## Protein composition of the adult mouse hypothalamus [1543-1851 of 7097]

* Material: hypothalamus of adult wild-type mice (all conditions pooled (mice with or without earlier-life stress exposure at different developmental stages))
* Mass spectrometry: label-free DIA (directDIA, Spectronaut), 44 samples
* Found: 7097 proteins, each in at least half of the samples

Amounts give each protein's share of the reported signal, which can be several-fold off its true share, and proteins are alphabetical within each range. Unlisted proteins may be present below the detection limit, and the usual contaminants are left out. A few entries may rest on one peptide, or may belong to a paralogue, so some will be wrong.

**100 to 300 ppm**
* Anxa2
* Arhgdib
* Atcay
* Carhsp1
* Cck
* Cops6
* Cox17
* Ctnnd2
* Ddah2
* Dpm1
* Eif3f
* Elmo2
* Glg1
* Gng3
* Gnl1
* Gucy1b1
* Igsf1
* Mcee
* Mfn2
* Mras
* mt-Nd3
* Nbea
* Ncan
* Ocrl
* Oga
* Pef1
* Pick1
* Rabl6
* Rangap1
* Rpl22l1
* Sarnp
* Sbf1
* Scai
* Scfd1
* Serpina1d
* Slk
* Srsf2
* Tmed2

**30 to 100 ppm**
* Abcb7
* Acaca
* Acyp2
* Adam17
* Adap1
* Adgrl1
* Adgrl3
* Agap1
* Akr1b10
* Akr7a2
* Alad
* Aldh18a1
* Ankrd28
* Anks1b
* Anxa3
* Ap1s1
* Arl3
* Arrb1
* Asl
* Aspa
* Astn1
* Atp4a
* Babam1
* Bag5
* Bcam
* Bcr
* Bcs1l
* Braf
* Brsk1
* Brsk2
* C2cd4c
* Cad
* Cat
* Cavin1
* Cbx3
* Ccar2
* Ccdc184
* Celf2
* Chmp6
* Chordc1
* Cirbp
* Cisd2
* Clint1
* Clip1
* Clptm1
* Clvs1
* Cmbl
* Cmc1
* Cnpy2
* Cnr1
* Comtd1
* Copb1
* Copg1
* Copz1
* Cpne2
* Csk
* Ctnna1
* Ctnnd1
* Cul1
* Cul2
* Cyb5a
* Cyria
* Dbt
* Denr
* Dhdh
* Dlg3
* Dnajb2
* Dnpep
* Dpp3
* Drg2
* Dst
* Dync1i2
* E9PZM8
* Ebp
* Ecpas
* Efnb3
* Efr3b
* Eif1b
* Eif2s3x
* Eif3j1/Eif3j2
* Eif3m
* Eif5
* Eipr1
* Elp3
* Emb
* Enpp6
* Exoc4
* Exoc7
* Fah
* Fam222a
* Fam98b
* Fbll1
* Fermt2
* Fga
* Fgf1
* Flna
* Fn3k
* Fn3krp
* Fnbp1
* Gabrb3
* Gapvd1
* Gart
* Gas7
* Gclm
* Get4
* Gga1
* Ggct
* Gorasp2
* Gpi1
* Gpx4
* Gripap1
* Hadh
* Hdac11
* Hdhd3
* Hint3
* Hm13
* Hnrnph1
* Hook3
* Hpx
* Hsd17b11
* Huwe1
* Hycc2
* Iars1
* Ilf2
* Iqsec3
* Kbtbd11
* Kcna3
* Klc1
* Klc2
* Kpna3
* Lars1
* Lbhd2
* Lman1
* Lsm12
* Ly6h
* Macroh2a2
* Magi1
* Mal2
* Mat2b
* Mdp1
* Mical3
* Mmut
* Mob4
* Mon2
* Mpdu1
* Mpp2
* Mpst
* Mrpl51
* Mrrf
* Mtatp6
* Mthfd1l
* Mug1
* Myo18a
* Myo6
* Nans
* Ndel1
* Ndufa5
* Ndufa6
* Ndufaf2
* Ndufs5
* Nedd4
* Nfs1
* Nipsnap2
* Nkain4
* Nln
* Nrxn3
* Nt5c2
* Nudt10/Nudt11
* Nudt21
* Oas3
* Osbpl2
* Pakap
* Pank4
* Pbdc1
* Pde1a
* Pdhx
* Pdxdc1
* Pgam5
* Pgap1
* Pgs1
* Phpt1
* Plcg1
* Plcl1
* Plxnc1
* Pnck
* Pnkd
* Pnpo
* Ppm1e
* Ppp1r14a
* Ppp1r1b
* Ppp1r9a
* Prmt5
* Prpf8
* Prps2
* Prpsap2
* Psma2
* Psmb3
* Psmb8
* Ptgr2
* Qars1
* QNG1
* Rab11fip5
* Rab12
* Rab23
* Rab4b
* Rabgap1
* Rabif
* Rac3
* Rad23a
* Ralbp1
* Rap1gap
* Rapgef2
* Rbbp7
* Rbp1
* Rer1
* Rpl15
* Rpl3
* Rps20
* Rps23
* Rps24
* Rps6ka2
* Rragc
* S100a10
* S100a13
* Sbds
* Scamp1
* Scg3
* Scp2
* Scrn3
* Sec14l2
* Sec24c
* Sec31a
* Selenbp1
* Sema4a
* Sf3b1
* Sf3b2
* Sf3b3
* Sh3kbp1
* Slc25a18
* Slc25a25
* Slc27a4
* Snrpd1
* Snrpd3
* Snx27
* Snx3
* Sorbs1
* Sorcs2
* Spag9
* Sparcl1
* Strn
* Strn3
* Stxbp5l
* Suclg2
* Surf4
* Syncrip
* Tcea1
* Tecpr1
* Tm9sf3
* Tmem205
* Tmub1
* Trappc4
* Tsnax
* Tsr2
* Ttc1
* Tubg2
* Uba5
* Ube2j1
* Uchl5
* Vps45
* Wdr54
* Znf207